Homo sapiens Thioredoxin domain-containing protein 15 (TXNDC15)

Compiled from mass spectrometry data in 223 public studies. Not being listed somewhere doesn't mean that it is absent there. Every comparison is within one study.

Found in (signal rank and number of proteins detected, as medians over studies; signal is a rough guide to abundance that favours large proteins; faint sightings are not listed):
* MEG-01 cells: no. 1700 of 7400 (1 study)
* NCI-H660 cells: no. 2200 of 9500 (1 study)
* cholangiocytes: no. 2300 of 7500 (1 study)
* OV231 cells: no. 2600 of 7200 (1 study)
* DAOY cells: no. 2600 of 7000 (1 study)
* jejunal enteroids: no. 2600 of 6700 (1 study)
* jejunal mucosa: no. 2600 of 6400 (1 study)
* iPSC-derived macrophages: no. 3200 of 9100 (1 study)
* COR-L24 cells: no. 3200 of 8500 (1 study)
* induced hepatocytes: no. 2800 of 5900 (1 study)
* Huh7 cells: no. 3400 of 8600 (2 studies, 3100 to 3600)
* endothelial colony forming cells: no. 3300 of 8300 (1 study)
* iPSC-derived endothelial cells: no. 3000 of 6700 (1 study)
* left ventricle: no. 2900 of 6200 (3 studies, 2600 to 4200)
* U2OS cells: no. 3300 of 7700 (4 studies, 2400 to 4400)
* jejunal enterocytes: no. 2900 of 6200 (1 study)
* QBI-293 cells: no. 3100 of 7000 (1 study)
* MNT-1 cells: no. 3000 of 5800 (2 studies, 2300 to 3600)
* HFF-1 cells (Homo sapiens with Human betaherpesvirus 5): no. 2800 of 5100 (1 study)
* articular chondrocytes: no. 3300 of 7200 (1 study)
* BE(2)-C cells: no. 3500 of 7400 (1 study)
* OVCAR-3 cells: no. 3800 of 8700 (2 studies, 2800 to 4700)
* granulosa cells: no. 2800 of 4600 (3 studies, 2300 to 3200)
* A549-ACE2 cells (Homo sapiens with Severe acute respiratory syndrome-related coronavirus): no. 3100 of 5700 (1 study)
* A549-ACE2 cells (Homo sapiens with Severe acute respiratory syndrome coronavirus 2): no. 3100 of 5700 (1 study)
* MDA-MB-231 cells: no. 3700 of 7800 (4 studies, 3100 to 4700)
* bone marrow plasma cells: no. 2600 of 3900 (1 study)
* PC-3 cells: no. 4000 of 9000 (1 study)
* A549-ACE2 cells: no. 3200 of 5700 (1 study)
* MCF7 cells: no. 3900 of 8100 (4 studies, 3600 to 5600)
* H4 cells: no. 3100 of 5100 (1 study)
* A673 cells: no. 3500 of 6300 (1 study)
* LNCaP cells: no. 3500 of 6400 (4 studies, 1800 to 4100)
* TT cells: no. 4000 of 8100 (1 study)
* HEK293T cells: no. 3600 of 6300 (13 studies, middle half 3200 to 4700)
* SU.86.86 cells: no. 4000 of 7900 (1 study)
* bile duct: no. 3000 of 4600 (1 study)
* KYSE-270 cells: no. 4100 of 8300 (1 study)
* SW480 cells: no. 3900 of 7500 (2 studies, 3300 to 4500)
* iPSC-derived cardiomyocytes: no. 3700 of 6500 (3 studies, 3200 to 4100)
* hepatocytes: no. 3300 of 5100 (1 study)
* SW620 cells: no. 3900 of 7200 (1 study)
* iPSC-derived neurons: no. 4000 of 7400 (2 studies, 3300 to 4700)
* embryonic stem cells: no. 3900 of 6900 (3 studies, 1900 to 5800)
* cortical organoids: no. 3600 of 6100 (1 study)
* GAMG cells: no. 3800 of 6600 (1 study)
* HEK293 cells: no. 4000 of 7100 (16 studies, middle half 3700 to 4300)
* induced pluripotent stem cells: no. 4200 of 7800 (10 studies, middle half 2900 to 4500)
* HCT116 cells: no. 4200 of 7700 (4 studies, 3500 to 7100)
* cultured cancer cells: no. 4400 of 8300 (1 study)
* CD4+ T cells: no. 4200 of 7700 (2 studies, 3800 to 4700)
* NCI-H2030 cells: no. 3600 of 5600 (2 studies, 3400 to 3800)
* MIA PaCa-2 cells: no. 3800 of 6100 (3 studies, 3300 to 4300)
* SK-MEL-2 cells: no. 3900 of 6600 (1 study)
* induced neurons: no. 4000 of 6800 (2 studies, 3200 to 4800)
* heart left ventricle: no. 4000 of 6800 (2 studies, 2400 to 5600)
* HAP1 cells: no. 4100 of 7100 (5 studies, 3500 to 5200)
* cardiac endothelial cells: no. 4500 of 8400 (1 study)
* SCaBER cells: no. 3600 of 5400 (1 study)
* DLD-1 cells: no. 4700 of 9300 (2 studies, 4400 to 5100)
* LPS141 cells: no. 4000 of 6600 (1 study)
* blood outgrowth endothelial cells: no. 4500 of 8300 (1 study)
* brain endothelial cells: no. 4600 of 8500 (1 study)
* K562 cells: no. 4500 of 7900 (2 studies, 3700 to 5200)
* AMO-1 cells: no. 3600 of 5300 (1 study)
* T-REx-293 cells: no. 4800 of 8900 (1 study)
* EBC-1 cells: no. 4200 of 7100 (1 study)
* LGG275 astrocytoma cells: no. 3700 of 5300 (1 study)
* hepatic stellate cells: no. 4000 of 6400 (1 study)
* LM3 cells: no. 3700 of 5300 (1 study)
* liver: no. 4100 of 6600 (2 studies, 4100 to 4200)
* liver endothelial cells: no. 4700 of 8400 (1 study)
* organotypic epidermis: no. 4200 of 6700 (1 study)
* IMR-90 cells: no. 4400 of 7500 (1 study)
* U251 cells: no. 4200 of 6600 (2 studies, 3700 to 4600)
* cultured breast cell line: no. 4300 of 6900 (1 study)
* skin tumor: no. 4200 of 6500 (1 study)
* aortic endothelial cells: no. 4800 of 8600 (1 study)
* kidney endothelial cells: no. 4800 of 8500 (1 study)
* pluripotent stem cells: no. 3900 of 5600 (1 study)
* A549 cells: no. 4700 of 8000 (9 studies, middle half 4400 to 5100)
* patient-derived tumoroids: no. 4300 of 6600 (1 study)
* HFF-1 cells: no. 4400 of 7200 (2 studies, 3000 to 5900)
* liver sinusoidal endothelial cells: no. 4300 of 6800 (1 study)
* adrenal gland: no. 4400 of 6900 (2 studies, 3700 to 5000)
* medulloblastoma: no. 4800 of 8200 (1 study)
* lentoid bodies: no. 4900 of 8700 (1 study)
* K029A cells: no. 4300 of 6600 (1 study)
* medulloblastoma tumor: no. 4800 of 8300 (1 study)
* RKO cells: no. 4300 of 6700 (2 studies, 4100 to 4500)
* HepG2 cells: no. 4800 of 8200 (5 studies, 3600 to 5400)
* neural stem cells: no. 4900 of 8400 (2 studies, 4400 to 5300)
* Jurkat cells: no. 5000 of 8800 (2 studies, 4900 to 5100)
* DU145 cells: no. 4200 of 6200 (2 studies, 4100 to 4300)
* RCC4 cells: no. 4200 of 6300 (1 study)
* PANC-1 cells: no. 4800 of 8200 (2 studies, 4000 to 5600)
* H441 cells: no. 4700 of 7700 (2 studies)
* lung endothelial cells: no. 5000 of 8500 (1 study)
* HUVEC: no. 5000 of 8500 (3 studies, 2600 to 5300)
* PEO1 cells: no. 4300 of 6300 (1 study)
* ovarian tumor: no. 5100 of 8900 (1 study)
* MCF10A cells: no. 4600 of 7300 (4 studies, 3700 to 6100)
* cardiac organoids: no. 4400 of 6600 (1 study)
* prostate cancer cells: no. 5300 of 9600 (1 study)
* SUM159PT cells: no. 4400 of 6400 (2 studies, 3800 to 4900)
* hESC-derived organoids: no. 4700 of 7200 (1 study)
* A549 cells (Homo sapiens with Simian adenovirus Y25 with Severe acute respiratory syndrome coronavirus 2): no. 4400 of 6400 (1 study)
* RC-K8 cells: no. 4900 of 7800 (1 study)
* MDA-MB-468 cells: no. 5000 of 8200 (2 studies, 3900 to 6200)
* SaOS-2 cells: no. 4700 of 7000 (1 study)
* dermal fibroblasts: no. 4800 of 7500 (2 studies, 4000 to 5600)
* GSC456 glioblastoma stem cells: no. 4700 of 7000 (1 study)
* pericytes (Homo sapiens with Severe acute respiratory syndrome coronavirus 2): no. 4500 of 6500 (1 study)
* OECM-1 cells: no. 4600 of 6700 (1 study)
* pancreatic islets: no. 4800 of 6900 (1 study)
* N/TERT-1 keratinocytes: no. 4800 of 6900 (1 study)
* BT-474 cells: no. 5200 of 8000 (2 studies, 4000 to 6500)
* SH-SY5Y cells: no. 5700 of 9400 (3 studies, 5600 to 6000)
* NCI-H1568 cells: no. 5000 of 7200 (1 study)
* 1BR3-hTERT cells: no. 5000 of 7400 (1 study)
* HMy2.C1R cells: no. 5200 of 7700 (1 study)
* HT-1080 cells: no. 5400 of 8200 (1 study)
* lymphoma cell lines: no. 5700 of 9100 (1 study)
* 1321N1 cells: no. 6200 of 11000 (1 study)
* colorectal tumor: no. 6000 of 10000 (1 study)
* MCF7 and T47D cells: no. 5200 of 7400 (1 study)
* HEK293 Flp-In cells: no. 5500 of 8400 (1 study)
* LS1034 cells: no. 5400 of 7900 (1 study)
* fibroblasts: no. 5300 of 7600 (1 study)
* OCI-Ly1 cells: no. 5500 of 7900 (1 study)
* trophectoderm-like cells: no. 5900 of 8600 (1 study)
* SNU-C5 cells (Homo sapiens with Escherichia coli): no. 6100 of 9100 (1 study)
* SK-MEL-28 cells: no. 6800 of 11000 (1 study)

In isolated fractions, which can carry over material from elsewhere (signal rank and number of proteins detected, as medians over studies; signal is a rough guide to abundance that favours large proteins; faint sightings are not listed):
* K562 cells, mitochondria: no. 890 of 3100 (1 study)
* glioblastoma cells, mitochondria-associated membranes: no. 1500 of 7500 (1 study)
* SK-N-BE(2)-C cells, plasma membrane: no. 1200 of 4900 (1 study)
* NB-EBC1 cells, plasma membrane: no. 1300 of 5000 (1 study)
* neuroblastoma xenograft, plasma membrane: no. 1300 of 4300 (1 study)
* A549 cells, early endosomes (Homo sapiens with Influenza A virus): no. 2100 of 7400 (1 study)

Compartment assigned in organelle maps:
* endoplasmic reticulum (UniProt gives cell projection and cilium membrane): Flp-In 293 cells, liver, HEK293 cells, SGBS adipocytes, A549 cells
* endoplasmic reticulum, including peroxisome (UniProt gives cell projection and cilium membrane): HCC827 cells, NCI-H322 cells

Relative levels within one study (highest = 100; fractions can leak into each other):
* central nervous system cancer cell lines 100, urinary tract cancer cells 95, soft tissue cancer cell lines 88, upper aerodigestive tract cancer cell lines 85, down to haematopoietic and lymphoid cancer cell lines 41
* BT-549 cells 100, HCC1937 cells 58, HCC1569 cells 53, HCC70 cells 46, down to MCF7 cells 35
* fractions of neural stem cells: nucleus 100, whole 55, cytosol 41
* fractions of HEK293T cells: REEP5-positive ER membrane vesicles 100, microsomes 22, whole 15
* fractions of MDA-MB-231 cells: motile vesicles 100, blebbisomes 70, large extracellular vesicles 65, small extracellular vesicles 30

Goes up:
* human A375 melanoma cells | CR-1-31-B (10 nM, 36 h) vs DMSO | 1.6× (n=4)
* concentrated conditioned medium of human bone marrow-derived multipotent stromal cells cultured in serum-free medium | CHIR99021 vs untreated | 1.7× (n=4)
* primary human coronary artery endothelial cells cultured for 7 days | 1% O2 vs 20% O2 for 7 days | 1.7× (n=5)
* human HCCLM3 hepatocellular carcinoma cells | TGFB1 (10 ng/mL, 48 h) vs untreated | 1.6× (n=3)
* human HEK293 cells | AOX expression in COX6B1 knockout vs COX6B1 knockout | 1.8× (n=3)
* human HT-1080 fibrosarcoma cells | RSL3 vs vehicle (DMSO) | 1.5× (n=3)
* human hiPSC-derived Ngn2-induced neurons vs human hiPSCs | Ngn2-induced neurons (18 days) vs hiPSCs | 3.7× (n=2)
* day-12 induced neurons derived from human H9 embryonic stem cells | FAM134A/B/C, TEX264 and CCPG1 quintuple knockout vs wild type | 1.4× (n=3)
* day-12 induced neurons derived from human H9 embryonic stem cells | ATG12 knockout vs wild type | 1.4× (n=3)
* human Ff-I01 iPSCs differentiated into hepatocyte-like cells in 2D culture | day 7 of differentiation vs day 0 iPSCs | 1.6× (n=3)
* human Ff-I01 iPSCs differentiated into hepatocyte-like cells in 2D culture | day 9 of differentiation vs day 0 iPSCs | 1.7× (n=3)
* human Ff-I01 iPSCs differentiated into hepatocyte-like cells in 2D culture | day 11 of differentiation vs day 0 iPSCs | 2.4× (n=3)
* human Ff-I01 iPSCs differentiated into hepatocyte-like cells in 2D culture | day 13 of differentiation vs day 0 iPSCs | 3× (n=3); this study has 2 more such comparisons
* human K029A melanoma cells | chronic BRAF-inhibitor resistant vs parental, both DMSO-treated | 1.6× (n=3)
* human K562 leukemia cells | CDS2 knockout vs control sgRNA | 1.6× (n=4)
* lysosomes isolated by Lyso-IP from human K562 CRISPRi cells (total lysosomal extract) | ATP6V1E1 knockdown vs non-targeting control | 1.3× (n=3)
* membrane proteins from human lung adenocarcinoma cell lines | CL1-5 cell line vs CL1-0 cell line | 1.9× (n=3)
* conditioned medium of human LX-2 hepatic stellate cell line | TGF-β1 vs untreated | 1.7× (n=4)
* conditioned medium of immortalized Duchenne muscular dystrophy human myotubes | TGFb1 (20 ng/ml, 5 h) vs untreated, both with SETDB1 knockdown | 3.5× (n=3)
* human PANC-1 pancreatic cancer cells | PRLX-93936 (500 nM, 10 h) vs DMSO | 1.6× (n=3)
* human ReNcell neural stem cells differentiated into neurons | day 18 vs day 0 of neuronal induction, 3D culture | 1.3× (n=2)
* human SH-SY5Y neuroblastoma cells | differentiated vs undifferentiated, wild type | 2.1× (n=3)
* human SH-SY5Y neuroblastoma cells | heterozygous USP7 knockout vs wild type, differentiated | 3.2× (n=3)
* human SK-N-BE2 neuroblastoma cells | VZV infection (22 h) vs uninfected | 1.6× (n=4)
* PMA-differentiated human THP-1 macrophages vs human THP-1 cells | PMA-differentiated M0 macrophages vs undifferentiated THP-1 monocytes | 2.5× (n=3)
* human TOV-112D ovarian cancer cells treated with transfection reagent | tRNALeu(TAA) transfection vs no tRNA, both with 100 nM camptothecin | 1.7× (n=3)
* secreted proteins in culture medium of human WI-26 fibroblasts | GRASP55 knockout vs wild type | 2× (n=4)

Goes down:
* migrasomes purified from human 786-O renal carcinoma cells | ITM2B knockdown vs control | 1.5× (n=3)
* human A549-ACE2 cells | SARS-CoV-2 infection (24 h) vs mock | 1.8× (n=4)
* human A549-ACE2 cells | tubercidin vs DMSO, SARS-CoV-2 infected | 1.7× (n=4)
* cultured human cells (FamC set) | Torin vs DMSO | 1.5× (n=4)
* embryoid bodies differentiated from human H9 embryonic stem cells vs human H9 embryonic stem cells | embryoid body differentiation vs undifferentiated stem cells | 1.3× (n=3)
* embryoid bodies differentiated from human HS980 embryonic stem cells vs human HS980 embryonic stem cells | embryoid body differentiation vs undifferentiated stem cells | 1.4× (n=3)
* patient-derived GNS166 glioma stem cells cultured as adherent neural stem cell cultures | 5 µM FRB56 vs untreated | 1.6× (n=4)
* human HEK293 cells | MRPS27 knockout vs wild type | 2.5× (n=4)
* human HEK293 cells | MRPS31 knockout vs wild type | 2.4× (n=4)
* human HEK293 cells | BI03058451 (1 µM, 24 h) vs DMSO | 1.6× (n=3)
* human HEK293 cells | cycloheximide (100 µg/ml, 24 h) vs DMSO | 1.6× (n=3)
* human HEK293 cells | CC-885 (1 µM, 24 h) vs DMSO | 1.6× (n=3)
* human HEK293 cells | COX6B1 knockout vs wild type | 2.6× (n=3)
* human HEK293 wild-type cells | hypoxia (1% O2, 1 week) vs normoxia (21% O2) | 2.2× (n=3)
* human HEK293T cells | chronic heat stress 39 °C for 1 day vs 37 °C, Hsp90β knockout | 1.5× (n=3)
* human HEK293T cells | DMAC1 knockout vs wild type | quantified only in wild type (n=3)
* human HEK293T cells | NDUFA8 knockout vs wild type | 1.7× (n=3)
* AIFM1 complex size-exclusion fractions (100-200 kDa) of lysates from human HEK293T cells | AIFM1 knockout vs wild type | quantified only in Wild type (n=4)
* human HMC3 microglial cells | narciclasine (24 h) vs DMSO | 1.7× (n=3)
* induced hepatocytes differentiated from human iPSCs in culture vs human induced pluripotent stem cells | induced hepatocytes vs iPSCs, both control | 2× (n=5)
* H9 human embryonic stem cells differentiating into induced neurons by NGN2 induction | day 4 vs day 0 of neuronal differentiation | 1.6× (n=2)
* H9 human embryonic stem cells differentiating into induced neurons by NGN2 induction | day 6 vs day 0 of neuronal differentiation | 1.5× (n=2)
* human H9 embryonic stem cell-derived induced neurons at day 12 of differentiation | FAM134C-GFP rescue vs double knockout without rescue | 1.4× (n=3)
* human KOLF2.1J iPSCs differentiated into neurons in culture | day 28 of neuronal differentiation vs undifferentiated iPSCs | 1.6× (n=5)
* human MCF7 breast cancer cells | long-term estrogen-deprived (LTED) vs parental, both serum-starved and unstimulated | 1.5× (n=3)
* human MCF7 breast cancer cells | tamoxifen-resistant (TAMR) vs parental, both serum-starved and unstimulated | 2× (n=3)
* human PaTu-8988T pancreatic cancer cells | 5 uM brequinar (24 h) vs DMSO | 1.4× (n=3)
* human RWPE-1 benign prostate epithelial cells | KSFM vs MEM culture medium in RWPE-1 cells | 1.5× (n=3)
* human SW1222 colorectal cancer cells | acidic pH 6.4 vs pH 7.4, both in hypoxia | 1.6× (n=3)
* human U251 glioblastoma cells under continuous temozolomide treatment | temozolomide for 3 days vs untreated | 1.5× (n=5)
* human U251 glioblastoma cells under continuous temozolomide treatment | temozolomide for 6 days vs untreated | 1.7× (n=5)

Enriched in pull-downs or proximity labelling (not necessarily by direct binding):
* anti-HA pull-downs from human A549 cells constitutively expressing HA-tagged proteins | HA-calnexin pull-down vs HA tag alone, mock-infected | 24× (n=4)
* GFP pull-downs from human cultured epithelial cells | TXNDC15-GFP pull-down vs control IP | 6700× (n=2)
* streptavidin pull-downs of biotinylated proteins from human HEK293T cells transiently expressing APEX2 fusion proteins | GPER1-APEX2 proximity labelling vs APEX2-NES control | quantified only in GPER1-APEX2 (n=3)
* streptavidin pull-downs of biotinylated proteins from human HEK293T cells transiently expressing APEX2 fusion proteins | GPER1-APEX2 with estradiol vs APEX2-NES control | quantified only in GPER1-APEX2 + E2 (n=3)
* anti-FLAG pull-downs from mitochondria of human HEK293T cells | TOMM22-FLAG pull-down vs empty vector pull-down, both after tBu-PhoX crosslinking | 3.9× (n=5)

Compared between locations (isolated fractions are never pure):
* extracellular vesicles from human MDA-MB-231 breast cancer cells | MoVes vs small EVs | 3.1× higher (n=3)
* human neural stem cells | nucleus vs cytosol | 2.3× higher (n=4)